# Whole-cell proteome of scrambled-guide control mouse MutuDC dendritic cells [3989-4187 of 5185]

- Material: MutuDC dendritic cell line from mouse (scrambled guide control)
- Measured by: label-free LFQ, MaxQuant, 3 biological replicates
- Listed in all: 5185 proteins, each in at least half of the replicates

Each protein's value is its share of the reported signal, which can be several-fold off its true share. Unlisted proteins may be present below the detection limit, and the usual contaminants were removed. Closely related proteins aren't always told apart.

| gene | protein id | protein name | amount (ppm) | detected in |
| --- | --- | --- | --- | --- |
| Spty2d1 | Q68FG3 | Protein SPT2 homolog | 5.7 | 3/3 |
| Spast | Q9QYY8 | Spastin | 5.7 | 3/3 |
| Tfam | P40630 | Transcription factor A, mitochondrial | 5.7 | 3/3 |
| Aoah | O35298 | Acyloxyacyl hydrolase | 5.7 | 3/3 |
| Dtd2 | Q8BHA3 | D-aminoacyl-tRNA deacylase 2 | 5.7 | 3/3 |
| Znf366 | Q6NS86 | Zinc finger protein 366 | 5.7 | 3/3 |
| Tada1 | Q99LM9 | Transcriptional adapter 1 | 5.7 | 3/3 |
| Mtmr9 | Q9Z2D0 | Myotubularin-related protein 9 | 5.6 | 3/3 |
| Ppp1r14b | Q62084 | Protein phosphatase 1 regulatory subunit 14B | 5.6 | 3/3 |
| Macir | Q8VEB3 | Macrophage immunometabolism regulator | 5.6 | 3/3 |
| Rint1 | Q8BZ36 | RAD50-interacting protein 1 | 5.6 | 3/3 |
| Wdr76 | A6PWY4 | WD repeat-containing protein 76 | 5.6 | 3/3 |
| Fuca2 | Q99KR8 | Plasma alpha-L-fucosidase | 5.6 | 3/3 |
| Arnt | P53762 | Aryl hydrocarbon receptor nuclear translocator | 5.6 | 3/3 |
| Custos | Q3UY34 | Protein CUSTOS | 5.6 | 3/3 |
| Tbpl1 | P62340 | TATA box-binding protein-like 1 | 5.6 | 3/3 |
| Riok3 | Q9DBU3 | Serine/threonine-protein kinase RIO3 | 5.6 | 3/3 |
| Batf3 | Q9D275 | Basic leucine zipper transcriptional factor ATF-like 3 | 5.6 | 3/3 |
| Ddx31 | Q6NZQ2 | ATP-dependent DNA helicase DDX31 | 5.6 | 3/3 |
| Taf5l | Q91WQ5 | TAF5-like RNA polymerase II p300/CBP-associated factor-associated factor 65 kDa subunit 5L | 5.5 | 3/3 |
| Ncoa2 | Q61026 | Nuclear receptor coactivator 2 | 5.5 | 3/3 |
| Chrac1 | Q9JKP8 | Chromatin accessibility complex protein 1 | 5.5 | 3/3 |
| Uqcc1 | Q9CWU6 | Ubiquinol-cytochrome c reductase complex assembly factor 1 | 5.5 | 3/3 |
| Casp1 | P29452 | Caspase-1 | 5.5 | 3/3 |
| Dip2a | Q8BWT5 | Disco-interacting protein 2 homolog A | 5.5 | 3/3 |
| Lonp2 | Q9DBN5 | Lon protease homolog 2, peroxisomal | 5.5 | 3/3 |
| Ccndbp1 | Q3TVC7 | Cyclin-D1-binding protein 1 | 5.5 | 3/3 |
| Dtnbp1 | Q91WZ8 | Dysbindin | 5.5 | 3/3 |
| Dusp12 | Q9D0T2 | Dual specificity protein phosphatase 12 | 5.4 | 3/3 |
| Glmn | Q8BZM1 | Glomulin | 5.4 | 3/3 |
| Xrcc4 | Q924T3 | DNA repair protein XRCC4 | 5.4 | 3/3 |
| Exog | Q8C163 | Nuclease EXOG, mitochondrial | 5.4 | 3/3 |
| Kiaa2013 | Q91X21 | Uncharacterized protein KIAA2013 | 5.4 | 3/3 |
| Mrps16 | Q9CPX7 | Small ribosomal subunit protein bS16m | 5.4 | 3/3 |
| Dnajc1 | Q61712 | DnaJ homolog subfamily C member 1 | 5.4 | 3/3 |
| Fastkd2 | Q922E6 | FAST kinase domain-containing protein 2, mitochondrial | 5.4 | 3/3 |
| Fn3krp | Q8K274 | Ketosamine-3-kinase | 5.4 | 3/3 |
| Pycr1 | Q922W5 | Pyrroline-5-carboxylate reductase 1, mitochondrial | 5.4 | 3/3 |
| Hira | Q61666 | Protein HIRA | 5.4 | 3/3 |
| Mtm1 | Q9Z2C5 | Myotubularin | 5.4 | 3/3 |
| Ptpn9 | O35239 | Tyrosine-protein phosphatase non-receptor type 9 | 5.4 | 3/3 |
| Sirt7 | Q8BKJ9 | NAD-dependent protein deacetylase sirtuin-7 | 5.4 | 3/3 |
| Dapp1 | Q9QXT1 | Dual adapter for phosphotyrosine and 3-phosphotyrosine and 3-phosphoinositide | 5.4 | 3/3 |
| Ift22 | Q9DAI2 | Intraflagellar transport protein 22 homolog | 5.4 | 3/3 |
| Mrps12 | O35680 | Small ribosomal subunit protein uS12m | 5.4 | 3/3 |
| Znf280c | Q6P3Y5 | Zinc finger protein 280C | 5.4 | 3/3 |
| Ercc3 | P49135 | General transcription and DNA repair factor IIH helicase/translocase subunit XPB | 5.4 | 3/3 |
| Riok2 | Q9CQS5 | Serine/threonine-protein kinase RIO2 | 5.3 | 3/3 |
| Ube2b | P63147 | Ubiquitin-conjugating enzyme E2 B | 5.3 | 3/3 |
| Tapbpl | Q8VD31 | Tapasin-related protein | 5.3 | 3/3 |
| Ninl | Q6ZQ12 | Ninein-like protein | 5.3 | 3/3 |
| Mesd | Q9ERE7 | LRP chaperone MESD | 5.3 | 3/3 |
| Elof1 | P60003 | Transcription elongation factor 1 homolog | 5.3 | 3/3 |
| Zfp91 | Q62511 | E3 ubiquitin-protein ligase ZFP91 | 5.3 | 3/3 |
| Cpd | O89001 | Carboxypeptidase D | 5.3 | 2/3 |
| Armh3 | Q6PD19 | Armadillo-like helical domain-containing protein 3 | 5.3 | 3/3 |
| Taf5 | Q8C092 | Transcription initiation factor TFIID subunit 5 | 5.3 | 3/3 |
| Espl1 | P60330 | Separin | 5.3 | 3/3 |
| Ncoa6 | Q9JL19 | Nuclear receptor coactivator 6 | 5.3 | 3/3 |
| Chmp7 | Q8R1T1 | Charged multivesicular body protein 7 | 5.3 | 3/3 |
| Acvrl1 | Q61288 | Activin receptor type-1-like | 5.3 | 3/3 |
| Trappc1 | Q5NCF2 | Trafficking protein particle complex subunit 1 | 5.3 | 3/3 |
| Hspa4l | P48722 | Heat shock 70 kDa protein 4L | 5.3 | 3/3 |
| Rad51ap1 | Q8C551 | RAD51-associated protein 1 | 5.3 | 3/3 |
| Ndufa11 | Q9D8B4 | NADH dehydrogenase [ubiquinone] 1 alpha subcomplex subunit 11 | 5.3 | 3/3 |
| Cnot8 | Q9D8X5 | CCR4-NOT transcription complex subunit 8 | 5.3 | 3/3 |
| Pole2 | O54956 | DNA polymerase epsilon subunit 2 | 5.3 | 3/3 |
| Mrpl23 | O35972 | Large ribosomal subunit protein uL23m | 5.3 | 3/3 |
| Mrpl17 | Q9D8P4 | Large ribosomal subunit protein bL17m | 5.3 | 3/3 |
| Dnm3 | Q8BZ98 | Dynamin-3 | 5.3 | 3/3 |
| Slc27a4 | Q91VE0 | Long-chain fatty acid transport protein 4 | 5.2 | 3/3 |
| Ucp2 | P70406 | Dicarboxylate carrier UCP2 | 5.2 | 3/3 |
| Gtf2a1 | Q99PM3 | Transcription initiation factor IIA subunit 1 | 5.2 | 3/3 |
| Qrsl1 | Q9CZN8 | Glutamyl-tRNA(Gln) amidotransferase subunit A, mitochondrial | 5.2 | 3/3 |
| Mcat | Q8R3F5 | Malonyl-CoA-acyl carrier protein transacylase, mitochondrial | 5.2 | 3/3 |
| Nsun5 | Q8K4F6 | 28S rRNA (cytosine-C(5))-methyltransferase | 5.2 | 3/3 |
| Nanp | Q9CPT3 | N-acylneuraminate-9-phosphatase | 5.2 | 3/3 |
| Chkb | O55229 | Choline/ethanolamine kinase | 5.2 | 3/3 |
| Actbl2 | Q8BFZ3 | Beta-actin-like protein 2 | 5.2 | 3/3 |
| Arhgap31 | A6X8Z5 | Rho GTPase-activating protein 31 | 5.2 | 3/3 |
| Med6 | Q921D4 | Mediator of RNA polymerase II transcription subunit 6 | 5.2 | 3/3 |
| Akap8l | Q9R0L7 | A-kinase anchor protein 8-like | 5.2 | 3/3 |
| Fibp | Q9JI19 | Acidic fibroblast growth factor intracellular-binding protein | 5.1 | 3/3 |
| Mrpl18 | Q9CQL5 | Large ribosomal subunit protein uL18m | 5.1 | 3/3 |
| Aifm2 | Q8BUE4 | Ferroptosis suppressor protein 1 | 5.1 | 3/3 |
| Trmt10c | Q3UFY8 | tRNA methyltransferase 10 homolog C | 5.1 | 3/3 |
| Znrf2 | Q71FD5 | E3 ubiquitin-protein ligase ZNRF2 | 5.1 | 3/3 |
| Nt5c3a | Q9D020 | Cytosolic 5'-nucleotidase 3A | 5.1 | 3/3 |
| Akap13 | E9Q394 | A-kinase anchor protein 13 | 5.1 | 3/3 |
| Q8R3Y5 | Q8R3Y5 | Uncharacterized protein C19orf47 homolog | 5.1 | 3/3 |
| Flot1 | O08917 | Flotillin-1 | 5.1 | 3/3 |
| Elp6 | Q8BK75 | Elongator complex protein 6 | 5.1 | 3/3 |
| Q80WR5 | Q80WR5 | UPF0688 protein C1orf174 homolog | 5.1 | 3/3 |
| Ckap2 | Q3V1H1 | Cytoskeleton-associated protein 2 | 5.1 | 3/3 |
| Htatip2 | Q9Z2G9 | Protein HTATIP2 | 5.1 | 3/3 |
| Myo9a | Q8C170 | Unconventional myosin-IXa | 5.1 | 3/3 |
| St8sia4 | Q64692 | CMP-N-acetylneuraminate-poly-alpha-2,8-sialyltransferase | 5.1 | 3/3 |
| Fam162a | Q9D6U8 | Protein FAM162A | 5.1 | 2/3 |
| Mccc1 | Q99MR8 | Methylcrotonoyl-CoA carboxylase subunit alpha, mitochondrial | 5.1 | 3/3 |
| Daglb | Q91WC9 | Diacylglycerol lipase-beta | 5.1 | 3/3 |
| Selenoi | Q80TA1 | Ethanolaminephosphotransferase 1 | 5.1 | 3/3 |
| Rreb1 | Q3UH06 | Ras-responsive element-binding protein 1 | 5 | 3/3 |
| Tmem115 | Q9WUH1 | Transmembrane protein 115 | 5 | 3/3 |
| Pccb | Q99MN9 | Propionyl-CoA carboxylase beta chain, mitochondrial | 5 | 3/3 |
| Leng8 | Q8CBY3 | Leukocyte receptor cluster member 8 homolog | 5 | 3/3 |
| Tor2a | Q8R1J9 | Torsin-2A | 5 | 3/3 |
| Mapk9 | Q9WTU6 | Mitogen-activated protein kinase 9 | 5 | 3/3 |
| Arih2 | Q9Z1K6 | E3 ubiquitin-protein ligase ARIH2 | 5 | 3/3 |
| Stim2 | P83093 | Stromal interaction molecule 2 | 5 | 3/3 |
| Nhlrc3 | Q8CCH2 | NHL repeat-containing protein 3 | 5 | 3/3 |
| B4galt1 | P15535 | Beta-1,4-galactosyltransferase 1 | 5 | 3/3 |
| Gdap2 | Q9DBL2 | Ganglioside-induced differentiation-associated protein 2 | 5 | 3/3 |
| Coa6 | Q8BGD8 | Cytochrome c oxidase assembly factor 6 homolog | 5 | 3/3 |
| Pias4 | Q9JM05 | E3 SUMO-protein ligase PIAS4 | 5 | 3/3 |
| Pcif1 | P59114 | mRNA (2'-O-methyladenosine-N(6)-)-methyltransferase | 5 | 3/3 |
| Foxred2 | Q3USW5 | FAD-dependent oxidoreductase domain-containing protein 2 | 4.9 | 3/3 |
| Prpf18 | Q8BM39 | Pre-mRNA-splicing factor 18 | 4.9 | 3/3 |
| Ghitm | Q91VC9 | Growth hormone-inducible transmembrane protein | 4.9 | 3/3 |
| Tdrd7 | Q8K1H1 | Tudor domain-containing protein 7 | 4.9 | 2/3 |
| Cstf2t | Q8C7E9 | Cleavage stimulation factor subunit 2 tau variant | 4.9 | 3/3 |
| Ctbs | Q8R242 | Di-N-acetylchitobiase | 4.9 | 3/3 |
| Zmat2 | Q9CPW7 | Zinc finger matrin-type protein 2 | 4.9 | 3/3 |
| Cep350 | E9Q309 | Centrosome-associated protein 350 | 4.9 | 3/3 |
| Ppp2r2d | Q925E7 | Serine/threonine-protein phosphatase 2A 55 kDa regulatory subunit B delta isoform | 4.9 | 3/3 |
| Orc4 | O88708 | Origin recognition complex subunit 4 | 4.9 | 3/3 |
| Bcs1l | Q9CZP5 | Mitochondrial chaperone BCS1 | 4.9 | 3/3 |
| Mprip | P97434 | Myosin phosphatase Rho-interacting protein | 4.9 | 3/3 |
| Cdc45 | Q9Z1X9 | Cell division control protein 45 homolog | 4.9 | 3/3 |
| Hmg20a | Q9DC33 | High mobility group protein 20A | 4.9 | 3/3 |
| Setdb1 | O88974 | Histone-lysine N-methyltransferase SETDB1 | 4.9 | 3/3 |
| Chchd6 | Q91VN4 | MICOS complex subunit Mic25 | 4.9 | 3/3 |
| Fam76a | Q922G2 | Protein FAM76A | 4.9 | 3/3 |
| Ssna1 | Q9JJ94 | Microtubule nucleation factor SSNA1 | 4.9 | 3/3 |
| Atp2c1 | Q80XR2 | Calcium-transporting ATPase type 2C member 1 | 4.9 | 3/3 |
| Ogfod1 | Q3U0K8 | Prolyl 3-hydroxylase OGFOD1 | 4.9 | 3/3 |
| Hip1r | Q9JKY5 | Huntingtin-interacting protein 1-related protein | 4.8 | 3/3 |
| Spc25 | Q3UA16 | Kinetochore protein Spc25 | 4.8 | 3/3 |
| Katna1 | Q9WV86 | Katanin p60 ATPase-containing subunit A1 | 4.8 | 3/3 |
| Spen | Q62504 | Msx2-interacting protein | 4.8 | 3/3 |
| Mrpl32 | Q9DCI9 | Large ribosomal subunit protein bL32m | 4.8 | 3/3 |
| Arl2bp | Q9D385 | ADP-ribosylation factor-like protein 2-binding protein | 4.8 | 3/3 |
| Lsr | Q99KG5 | Lipolysis-stimulated lipoprotein receptor | 4.8 | 3/3 |
| Ado | Q6PDY2 | 2-aminoethanethiol dioxygenase | 4.8 | 3/3 |
| Mrpl2 | Q9D773 | Large ribosomal subunit protein uL2m | 4.8 | 3/3 |
| Ing5 | Q9D8Y8 | Inhibitor of growth protein 5 | 4.8 | 2/3 |
| Mrps6 | P58064 | Small ribosomal subunit protein bS6m | 4.8 | 3/3 |
| Mtf2 | Q02395 | Metal-response element-binding transcription factor 2 | 4.7 | 3/3 |
| Rictor | Q6QI06 | Rapamycin-insensitive companion of mTOR | 4.7 | 3/3 |
| Htra2 | Q9JIY5 | Serine protease HTRA2, mitochondrial | 4.7 | 3/3 |
| C2cd5 | Q7TPS5 | C2 domain-containing protein 5 | 4.7 | 3/3 |
| Chml | Q9QZD5 | Rab proteins geranylgeranyltransferase component A 2 | 4.7 | 3/3 |
| Zswim8 | Q3UHH1 | Zinc finger SWIM domain-containing protein 8 | 4.7 | 3/3 |
| Pole4 | Q9CQ36 | DNA polymerase epsilon subunit 4 | 4.7 | 3/3 |
| Cenph | Q9QYM8 | Centromere protein H | 4.7 | 3/3 |
| Hint3 | Q9CPS6 | Adenosine 5'-monophosphoramidase HINT3 | 4.7 | 2/3 |
| Cdt1 | Q8R4E9 | DNA replication factor Cdt1 | 4.7 | 3/3 |
| Pggt1b | Q8BUY9 | Geranylgeranyl transferase type-1 subunit beta | 4.7 | 3/3 |
| Mrpl14 | Q9D1I6 | Large ribosomal subunit protein uL14m | 4.7 | 2/3 |
| Hddc2 | Q3SXD3 | 5'-deoxynucleotidase HDDC2 | 4.7 | 3/3 |
| Pigu | Q8K358 | GPI-anchor transamidase component PIGU | 4.7 | 3/3 |
| Fry | E9Q8I9 | Protein furry homolog | 4.7 | 3/3 |
| Sil1 | Q9EPK6 | Nucleotide exchange factor SIL1 | 4.7 | 3/3 |
| Mitd1 | Q8VDV8 | MIT domain-containing protein 1 | 4.7 | 3/3 |
| Aida | Q8C4Q6 | Axin interactor, dorsalization-associated protein | 4.7 | 3/3 |
| Man2b2 | O54782 | Epididymis-specific alpha-mannosidase | 4.7 | 3/3 |
| Coa7 | Q921H9 | Cytochrome c oxidase assembly factor 7 | 4.7 | 3/3 |
| Ube2j1 | Q9JJZ4 | Ubiquitin-conjugating enzyme E2 J1 | 4.7 | 3/3 |
| Mrpl16 | Q99N93 | Large ribosomal subunit protein uL16m | 4.6 | 3/3 |
| Rbm45 | Q8BHN5 | RNA-binding protein 45 | 4.6 | 3/3 |
| Gstk1 | Q9DCM2 | Glutathione S-transferase kappa 1 | 4.6 | 3/3 |
| Samd9l | Q69Z37 | Sterile alpha motif domain-containing protein 9-like | 4.6 | 3/3 |
| Spg11 | Q3UHA3 | Spatacsin | 4.6 | 3/3 |
| Anapc10 | Q8K2H6 | Anaphase-promoting complex subunit 10 | 4.6 | 3/3 |
| Ddx28 | Q9CWT6 | Probable ATP-dependent RNA helicase DDX28 | 4.6 | 3/3 |
| Tatdn1 | Q6P8M1 | Deoxyribonuclease TATDN1 | 4.6 | 3/3 |
| Rnf25 | Q9QZR0 | E3 ubiquitin-protein ligase RNF25 | 4.6 | 3/3 |
| Abr | Q5SSL4 | Active breakpoint cluster region-related protein | 4.6 | 3/3 |
| Nsl1 | Q8K305 | Kinetochore-associated protein NSL1 homolog | 4.6 | 3/3 |
| Tmed8 | Q3UHI4 | Protein TMED8 | 4.6 | 3/3 |
| Cacul1 | Q8R0X2 | CDK2-associated and cullin domain-containing protein 1 | 4.6 | 3/3 |
| Ccdc90b | Q8C3X2 | Coiled-coil domain-containing protein 90B, mitochondrial | 4.6 | 3/3 |
| Armt1 | A6H630 | Damage-control phosphatase ARMT1 | 4.6 | 3/3 |
| Rabgap1l | A6H6A9 | Rab GTPase-activating protein 1-like | 4.6 | 3/3 |
| Card19 | Q9D1I2 | Caspase recruitment domain-containing protein 19 | 4.6 | 3/3 |
| Sike1 | Q9CPR7 | Suppressor of IKBKE 1 | 4.6 | 3/3 |
| Arfip2 | Q8K221 | Arfaptin-2 | 4.6 | 3/3 |
| Nde1 | Q9CZA6 | Nuclear distribution protein nudE homolog 1 | 4.6 | 3/3 |
| Flna | Q8BTM8 | Filamin-A | 4.6 | 3/3 |
| Gnb4 | P29387 | Guanine nucleotide-binding protein subunit beta-4 | 4.6 | 3/3 |
| Snap47 | Q8R570 | Synaptosomal-associated protein 47 | 4.6 | 3/3 |
| Sh3kbp1 | Q8R550 | SH3 domain-containing kinase-binding protein 1 | 4.6 | 3/3 |
| Sccpdh | Q8R127 | Saccharopine dehydrogenase-like oxidoreductase | 4.6 | 3/3 |
| Mecp2 | Q9Z2D6 | Methyl-CpG-binding protein 2 | 4.5 | 3/3 |
| Naa11 | Q3UX61 | N-alpha-acetyltransferase 11 | 4.5 | 2/3 |
| Arl14ep | Q8BIX3 | ARL14 effector protein | 4.5 | 3/3 |
| Mrpl28 | Q9D1B9 | Large ribosomal subunit protein bL28m | 4.5 | 2/3 |
| N4bp1 | Q6A037 | NEDD4-binding protein 1 | 4.5 | 3/3 |
| Mospd1 | Q8VEL0 | Motile sperm domain-containing protein 1 | 4.5 | 3/3 |
| Sash1 | P59808 | SAM and SH3 domain-containing protein 1 | 4.5 | 3/3 |